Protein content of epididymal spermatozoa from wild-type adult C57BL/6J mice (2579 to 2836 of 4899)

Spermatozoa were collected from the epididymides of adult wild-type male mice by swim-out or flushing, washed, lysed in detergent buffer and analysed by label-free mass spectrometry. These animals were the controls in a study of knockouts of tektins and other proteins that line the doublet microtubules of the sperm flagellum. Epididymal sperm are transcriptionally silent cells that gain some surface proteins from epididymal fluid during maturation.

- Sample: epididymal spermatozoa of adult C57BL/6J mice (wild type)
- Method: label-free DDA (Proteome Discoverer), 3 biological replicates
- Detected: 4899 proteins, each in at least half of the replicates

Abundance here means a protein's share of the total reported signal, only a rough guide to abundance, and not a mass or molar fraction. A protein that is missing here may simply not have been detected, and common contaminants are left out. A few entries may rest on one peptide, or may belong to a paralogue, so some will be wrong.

- PRA1 family protein 3 (Arl6ip5) | 10 ppm
- Dynein axonemal assembly factor 9 (Dnaaf9) | 10 ppm
- Endoplasmic reticulum membrane protein complex subunit 7 (Emc7) | 10 ppm
- Tetratricopeptide repeat protein 19, mitochondrial (Ttc19) | 10 ppm
- Choline transporter-like protein (Slc44a2) | 10 ppm
- SERPINE1 mRNA-binding protein 1 (Serbp1) | 10 ppm
- Protein-glutamine gamma-glutamyltransferase 2 (Tgm2) | 10 ppm
- Cilia and flagella associated protein 74 (Cfap74) | 10 ppm
- C-Jun-amino-terminal kinase-interacting protein 4 (Spag9) | 10 ppm
- Vacuolar protein sorting-associated protein VTA1 homolog (Vta1) | 10 ppm
- 45 kDa calcium-binding protein (Sdf4) | 10 ppm
- Small ribosomal subunit protein uS12 (Rps23) | 10 ppm
- Cilia- and flagella-associated protein 221 (Cfap221) | 10 ppm
- Dehydrogenase/reductase 7 (Dhrs7) | 10 ppm
- Palmitoyltransferase ZDHHC19 (Zdhhc19) | 9.9 ppm
- N-acyl-aromatic-L-amino acid amidohydrolase (carboxylate-forming) (Acy3) | 9.9 ppm
- Anthrax toxin receptor-like (Antxrl) | 9.9 ppm
- Bis(5'-adenosyl)-triphosphatase (Fhit) | 9.8 ppm
- Protein lin-7 homolog C (Lin7c) | 9.8 ppm
- ADP-ribosylation factor GTPase-activating protein 2 (Arfgap2) | 9.8 ppm
- Iron-sulfur cluster assembly 2 homolog, mitochondrial (Isca2) | 9.8 ppm
- Neutrophil gelatinase-associated lipocalin (Lcn2) | 9.8 ppm
- 55 kDa erythrocyte membrane protein (Mpp1) | 9.8 ppm
- Enoyl-CoA hydratase domain-containing protein 2, mitochondrial (Echdc2) | 9.7 ppm
- Tubulin-specific chaperone E (Tbce) | 9.7 ppm
- E3 ubiquitin-protein ligase MARCHF5 (Marchf5) | 9.7 ppm
- Phospholipase ABHD3 (Abhd3) | 9.7 ppm
- Signal recognition particle receptor subunit alpha (Srpra) | 9.7 ppm
- Glycogen synthase kinase-3 beta (Gsk3b) | 9.7 ppm
- Splicing factor 3B subunit 2 (Sf3b2) | 9.7 ppm
- Vacuolar protein sorting-associated protein 28 homolog (Vps28) | 9.7 ppm
- Dipeptidyl peptidase 1 (Ctsc) | 9.6 ppm
- Tether containing UBX domain for GLUT4 (Aspscr1) | 9.6 ppm
- ER membrane protein complex subunit 3 (Emc3) | 9.6 ppm
- BOS complex subunit NCLN (Ncln) | 9.6 ppm
- Carboxypeptidase D (Cpd) | 9.6 ppm
- Ciliary microtubule associated protein 1C (Cimap1c) | 9.6 ppm
- BH3-interacting domain death agonist (Bid) | 9.6 ppm
- Coiled-coil domain-containing protein 7A (Ccdc7a) | 9.6 ppm
- Predicted gene 128 (Gm128) | 9.6 ppm
- Testin (Tes) | 9.6 ppm
- Eukaryotic translation elongation factor 1 epsilon-1 (Eef1e1) | 9.5 ppm
- Dedicator of cytokinesis protein 5 (Dock5) | 9.5 ppm
- Axonemal dynein light chain domain-containing protein 1 (Axdnd1) | 9.5 ppm
- Coiled-coil domain containing 166 (Ccdc166) | 9.5 ppm
- Persulfide dioxygenase ETHE1, mitochondrial (Ethe1) | 9.5 ppm
- Ubiquitin-like modifier-activating enzyme 5 (Uba5) | 9.5 ppm
- BolA-like protein 2 (Bola2) | 9.5 ppm
- Mitochondrial coenzyme A transporter SLC25A42 (Slc25a42) | 9.5 ppm
- Methyl-CpG-binding protein 2 (Mecp2) | 9.4 ppm
- Sperm-associated antigen 8 (Spag8) | 9.4 ppm
- B-cell receptor-associated protein 29 (Bcap29) | 9.4 ppm
- Glutathione S-transferase Mu 4 (Gstm4) | 9.4 ppm
- Cullin-associated NEDD8-dissociated protein 2 (Cand2) | 9.4 ppm
- Angiotensinogen (Agt) | 9.4 ppm
- X-ray radiation resistance associated 1 (Xrra1) | 9.4 ppm
- Filamin-C (Flnc) | 9.4 ppm
- Palmitoyltransferase ZDHHC11 (Zdhhc11) | 9.3 ppm
- Transmembrane protein 239 (Tmem239) | 9.3 ppm
- Alpha-galactosidase A (Gla) | 9.3 ppm
- Protein FAM91A1 (Fam91a1) | 9.3 ppm
- UBX domain protein 1 (Ubxn1) | 9.3 ppm
- Alpha/beta hydrolase domain-containing protein 17B (Abhd17b) | 9.3 ppm
- CDP-diacylglycerol--inositol 3-phosphatidyltransferase (Cdipt) | 9.3 ppm
- Aldo-keto reductase family 1, member C-like (Akr1cl) | 9.2 ppm
- NADH-ubiquinone oxidoreductase chain 4 (Mtnd4) | 9.2 ppm
- Protein phosphatase 1 regulatory subunit 21 (Ppp1r21) | 9.2 ppm
- FAST kinase domain-containing protein 2, mitochondrial (Fastkd2) | 9.2 ppm
- CD59A glycoprotein (Cd59a) | 9.2 ppm
- Thiopurine S-methyltransferase (Tpmt) | 9.2 ppm
- PIH1 domain-containing protein 1 (Pih1d1) | 9.2 ppm
- Jupiter microtubule associated homolog 2 (Jpt2) | 9.2 ppm
- Oxysterol-binding protein 2 (Osbp2) | 9.2 ppm
- WAP four-disulfide core domain 8 (Wfdc8) | 9.2 ppm
- Rab3 GTPase-activating protein catalytic subunit (Rab3gap1) | 9.2 ppm
- Pericentriolar material 1 protein (Pcm1) | 9.2 ppm
- Thioredoxin-related transmembrane protein 4 (Tmx4) | 9.1 ppm
- ADP-ribosylhydrolase ARH3 (Adprs) | 9.1 ppm
- Apoptosis facilitator Bcl-2-like protein 14 (Bcl2l14) | 9.1 ppm
- Chloride intracellular channel 3 (Clic3) | 9.1 ppm
- Programmed cell death protein 10 (Pdcd10) | 9.1 ppm
- PRA1 family protein 2 (Praf2) | 9 ppm
- NADH-ubiquinone oxidoreductase chain 1 (Mtnd1) | 9 ppm
- Serine/threonine-protein phosphatase PP1-alpha catalytic subunit (Ppp1ca) | 9 ppm
- Leucine-rich repeat-containing protein 47 (Lrrc47) | 9 ppm
- Histone H2B type 1-A (H2bc1) | 9 ppm
- DnaJ homolog subfamily B member 1 (Dnajb1) | 9 ppm
- Leucine rich repeat containing 43 (Lrrc43) | 9 ppm
- Serine/threonine kinase-like domain-containing protein STKLD1 (Stkld1) | 8.9 ppm
- L-xylulose reductase (Dcxr) | 8.9 ppm
- Outer dynein arm-docking complex subunit 1 (Odad1) | 8.9 ppm
- Immunity related GTPase cinema (Irgc) | 8.9 ppm
- Acyl-CoA dehydrogenase family member 11 (Acad11) | 8.9 ppm
- Protein kinase C (Prkcd) | 8.9 ppm
- Mannosyl-oligosaccharide 1,2-alpha-mannosidase IA (Man1a1) | 8.9 ppm
- Testis-specific gene 13 protein (Tsga13) | 8.8 ppm
- Coiled-coil domain containing 180 (Ccdc180) | 8.8 ppm
- Ribosome-recycling factor, mitochondrial (Mrrf) | 8.8 ppm
- Mitochondrial nucleoid factor 1 (Uqcc2) | 8.8 ppm
- Ubiquitin carboxyl-terminal hydrolase MINDY-1 (Mindy1) | 8.8 ppm
- ADP-ribosylation factor GTPase activating protein 1 (Arfgap1) | 8.8 ppm
- Interleukin-1 receptor-associated kinase 4 (Irak4) | 8.8 ppm
- Sperm acrosome-associated protein 7 (Spaca7) | 8.8 ppm
- Syntaxin-18 (Stx18) | 8.8 ppm
- Probable inactive serine protease 37 (Prss37) | 8.8 ppm
- Serine/arginine-rich splicing factor 3 (Srsf3) | 8.7 ppm
- Small ribosomal subunit protein eS27-like (Rps27l) | 8.7 ppm
- Cullin-5 (Cul5) | 8.7 ppm
- Serine peptidase inhibitor, Kunitz type, 3 (Spint3) | 8.7 ppm
- Glutaredoxin-2, mitochondrial (Glrx2) | 8.7 ppm
- Interferon regulatory factor 6 (Irf6) | 8.7 ppm
- Catenin beta-1 (Ctnnb1) | 8.7 ppm
- Protein farnesyltransferase/geranylgeranyltransferase type-1 subunit alpha (Fnta) | 8.7 ppm
- Actin-related protein T2 (Actrt2) | 8.7 ppm
- Prostamide/prostaglandin F synthase (Prxl2b) | 8.6 ppm
- Protein MON2 homolog (Mon2) | 8.6 ppm
- Microsomal glutathione S-transferase 1 (Mgst1) | 8.6 ppm
- Splicing factor 3A subunit 3 (Sf3a3) | 8.6 ppm
- Ciliary microtubule-associated protein 2 (Cimap2) | 8.5 ppm
- Conserved oligomeric Golgi complex subunit 1 (Cog1) | 8.5 ppm
- ADP-ribosylation factor-like protein 2 (Arl2) | 8.5 ppm
- Sideroflexin-1 (Sfxn1) | 8.5 ppm
- ADAM metallopeptidase domain 25 (Adam25) | 8.5 ppm
- Mitogen-activated protein kinase kinase kinase 5 (Map3k5) | 8.5 ppm
- Phosphopantothenate--cysteine ligase (Ppcs) | 8.5 ppm
- Vesicle-associated membrane protein 8 (Vamp8) | 8.5 ppm
- Golgi resident protein GCP60 (Acbd3) | 8.5 ppm
- Exportin-5 (Xpo5) | 8.5 ppm
- Protein 4.2 (Epb42) | 8.5 ppm
- Large ribosomal subunit protein eL33 (Rpl35a) | 8.5 ppm
- Ubiquitin carboxyl-terminal hydrolase 47 (Usp47) | 8.4 ppm
- Magnesium-dependent phosphatase 1 (Mdp1) | 8.4 ppm
- Beta-centractin (Actr1b) | 8.4 ppm
- Cell adhesion molecule 1 (Cadm1) | 8.4 ppm
- Activated RNA polymerase II transcriptional coactivator p15 (Sub1) | 8.4 ppm
- NOL1/NOP2/Sun domain family, member 7 (Nsun7) | 8.4 ppm
- Protein SHQ1 homolog (Shq1) | 8.4 ppm
- Testis-expressed protein 26 (Tex26) | 8.4 ppm
- Methionine adenosyltransferase 2 subunit beta (Mat2b) | 8.3 ppm
- N-acetyllactosaminide alpha-1,3-galactosyltransferase (Ggta1) | 8.3 ppm
- Prefoldin subunit 2 (Pfdn2) | 8.3 ppm
- Complement factor D (Cfd) | 8.3 ppm
- Adaptin ear-binding coat-associated protein 2 (Necap2) | 8.3 ppm
- Peptidyl-prolyl cis-trans isomerase FKBP8 (Fkbp8) | 8.3 ppm
- Coagulation factor XIII A chain (F13a1) | 8.3 ppm
- ATP-binding cassette, sub-family A member 16 (Abca16) | 8.3 ppm
- ADP-ribosylation factor-like protein 3 (Arl3) | 8.3 ppm
- Dynein regulatory complex protein 8 (Efcab2) | 8.3 ppm
- N-acetylglucosamine-6-sulfatase (Gns) | 8.2 ppm
- Probable E3 ubiquitin-protein ligase HERC4 (Herc4) | 8.2 ppm
- GPI-anchor transamidase component GPAA1 (Gpaa1) | 8.2 ppm
- Indoleamine 2,3-dioxygenase 1 (Ido1) | 8.2 ppm
- Cyclic GMP-AMP phosphodiesterase SMPDL3A (Smpdl3a) | 8.2 ppm
- Dynein regulatory complex subunit 5 (Tcte1) | 8.2 ppm
- Sulfotransferase 1C2 (Sult1c2) | 8.2 ppm
- Fetuin-B (Fetub) | 8.2 ppm
- Laminin, gamma 1 (Lamc1) | 8.2 ppm
- Galactose-1-phosphate uridylyltransferase (Galt) | 8.1 ppm
- Polypyrimidine tract binding protein 3 (Ptbp3) | 8.1 ppm
- Inositol 1,4,5-trisphosphate-gated calcium channel ITPR1 (Itpr1) | 8.1 ppm
- Ectonucleoside triphosphate diphosphohydrolase 2 (Entpd2) | 8.1 ppm
- Aladin (Aaas) | 8.1 ppm
- Kinase D-interacting substrate 220 (Kidins220) | 8.1 ppm
- Armadillo repeat-containing protein 6 (Armc6) | 8.1 ppm
- Caspase-3 (Casp3) | 8 ppm
- Extended synaptotagmin-2 (Esyt2) | 8 ppm
- Translation initiation factor eIF2B subunit delta (Eif2b4) | 8 ppm
- LRP2-binding protein (Lrp2bp) | 8 ppm
- Ras GTPase-activating protein-binding protein 1 (G3bp1) | 8 ppm
- Rab GTPase-activating protein 1 (Rabgap1) | 8 ppm
- Ubiquitin-like modifier-activating enzyme ATG7 (Atg7) | 8 ppm
- Cofilin-2 (Cfl2) | 8 ppm
- Rho-related GTP-binding protein RhoG (Rhog) | 7.9 ppm
- Nuclear receptor binding protein 1 (Nrbp1) | 7.9 ppm
- Methyltransferase like 27 (Mettl27) | 7.9 ppm
- Kynurenine--oxoglutarate transaminase 3 (Kyat3) | 7.9 ppm
- Alanine aminotransferase 2 (Gpt2) | 7.9 ppm
- Methionine-R-sulfoxide reductase B2, mitochondrial (Msrb2) | 7.9 ppm
- Periplakin (Ppl) | 7.9 ppm
- Tumor susceptibility gene 101 protein (Tsg101) | 7.9 ppm
- Glycylpeptide N-tetradecanoyltransferase 1 (Nmt1) | 7.9 ppm
- Heterogeneous nuclear ribonucleoprotein H2 (Hnrnph2) | 7.8 ppm
- Vacuolar protein sorting-associated protein 26A (Vps26a) | 7.8 ppm
- Squalene synthase (Fdft1) | 7.8 ppm
- Aga protein (Aga) | 7.8 ppm
- Brefeldin A-inhibited guanine nucleotide-exchange protein 2 (Arfgef2) | 7.8 ppm
- Protein NipSnap homolog 1 (Nipsnap1) | 7.8 ppm
- Ubiquinone biosynthesis protein (Coq9) | 7.8 ppm
- Dihydropyrimidine dehydrogenase [NADP(+)] (Dpyd) | 7.8 ppm
- Hyaluronic acid binding protein 2 (Habp2) | 7.8 ppm
- StAR-related lipid transfer protein 5 (Stard5) | 7.8 ppm
- Coiled-coil domain-containing protein 124 (Ccdc124) | 7.7 ppm
- Sorting nexin-9 (Snx9) | 7.7 ppm
- Galactosamine (N-acetyl)-6-sulfatase (Galns) | 7.7 ppm
- Nucleoside diphosphate kinase 3 (Nme3) | 7.7 ppm
- Golgin A2 (Golga2) | 7.7 ppm
- Transmembrane protein 222 (Tmem222) | 7.7 ppm
- UPF0688 protein C1orf174 homolog (Q80WR5) | 7.7 ppm
- ATP-binding cassette sub-family B member 6 (Abcb6) | 7.7 ppm
- AP-1 complex subunit mu-2 (Ap1m2) | 7.7 ppm
- Serine/threonine-protein kinase MRCK gamma (Cdc42bpg) | 7.7 ppm
- Low molecular weight phosphotyrosine protein phosphatase (Acp1) | 7.6 ppm
- Dual specificity mitogen-activated protein kinase kinase 1 (Map2k1) | 7.6 ppm
- Protein DDI1 homolog 1 (Ddi1) | 7.6 ppm
- Malignant T-cell-amplified sequence 1 (Mcts1) | 7.6 ppm
- Mitochondrial import inner membrane translocase subunit Tim13 (Timm13) | 7.6 ppm
- TAR DNA binding protein (Tardbp) | 7.6 ppm
- Mitochondrial import receptor subunit TOM22 homolog (Tomm22) | 7.6 ppm
- Protein TBATA (Tbata) | 7.5 ppm
- Vesicle-associated membrane protein 4 (Vamp4) | 7.5 ppm
- Mitogen-activated protein kinase 1 (Mapk1) | 7.5 ppm
- Protein phosphatase 1 regulatory subunit 12A (Ppp1r12a) | 7.5 ppm
- Torsin-1A-interacting protein 2 (Tor1aip2) | 7.5 ppm
- Synapse-associated protein 1 (Syap1) | 7.5 ppm
- Bcl-2-like protein 15 (Bcl2l15) | 7.5 ppm
- Y box protein 2 (Ybx2) | 7.5 ppm
- Mitochondrial import receptor subunit TOM20 homolog (Tomm20) | 7.5 ppm
- N-acetylneuraminate lyase (Npl) | 7.5 ppm
- Proteasome assembly chaperone 1 (Psmg1) | 7.4 ppm
- Transportin 1 (Tnpo1) | 7.4 ppm
- Calpain-5 (Capn5) | 7.4 ppm
- F-box only protein 6 (Fbxo6) | 7.4 ppm
- Heterogeneous nuclear ribonucleoprotein U-like protein 2 (Hnrnpul2) | 7.4 ppm
- COP9 signalosome complex subunit 8 (Cops8) | 7.4 ppm
- Histone deacetylase 11 (Hdac11) | 7.4 ppm
- Golgin A3 (Golga3) | 7.4 ppm
- Thymosin beta 15b like (Tmsb15l) | 7.4 ppm
- Tsc22 domain family, member 4 (Tsc22d4) | 7.3 ppm
- Transmembrane channel-like protein 5 (Tmc5) | 7.3 ppm
- Amine oxidase [copper-containing] 3 (Aoc3) | 7.3 ppm
- Interferon-induced 35 kDa protein homolog (Ifi35) | 7.3 ppm
- Nucleolar protein 56 (Nop56) | 7.3 ppm
- Coiled-coil domain containing 74A (Ccdc74a) | 7.3 ppm
- Charged multivesicular body protein 2a (Chmp2a) | 7.3 ppm
- High mobility group protein B2 (Hmgb2) | 7.3 ppm
- Tyrosine-protein phosphatase non-receptor type 20 (Ptpn20) | 7.3 ppm
- Serine/arginine-rich splicing factor 5 (Srsf5) | 7.2 ppm
- GTP-binding protein Rheb (Rheb) | 7.2 ppm
- Growth factor receptor-bound protein 2 (Grb2) | 7.2 ppm
- Protein flightless-1 homolog (Flii) | 7.2 ppm
- Pantothenate kinase 2 (Pank2) | 7.2 ppm
- Chloride intracellular channel protein 4 (Clic4) | 7.2 ppm
- Abhydrolase domain containing 14A (Abhd14a) | 7.2 ppm
- Androgen receptor (Ar) | 7.2 ppm
- Low density lipoprotein receptor-related protein 1 (Lrp1) | 7.2 ppm
- Splicing factor 3a, subunit 2 (Sf3a2) | 7.2 ppm
- Opioid growth factor receptor (Ogfr) | 7.2 ppm
- Secernin-2 (Scrn2) | 7.2 ppm
- C-terminal binding protein 1 (Ctbp1) | 7.2 ppm
- Caspase-8 (Casp8) | 7.2 ppm
- Ketosamine-3-kinase (Fn3krp) | 7.2 ppm
- Ubiquitin-like protein 5 (Ubl5) | 7.1 ppm
- GTPase KRas (Kras) | 7.1 ppm
- Mitochondrial Rho GTPase 1 (Rhot1) | 7.1 ppm
- Cold shock domain containing E1, RNA binding (Csde1) | 7.1 ppm
- Cilia- and flagella-associated protein 119 (Cfap119) | 7.1 ppm
- Inositol 1,4,5-trisphosphate-gated calcium channel ITPR2 (Itpr2) | 7.1 ppm
- Synaptosomal-associated protein 29 (Snap29) | 7.1 ppm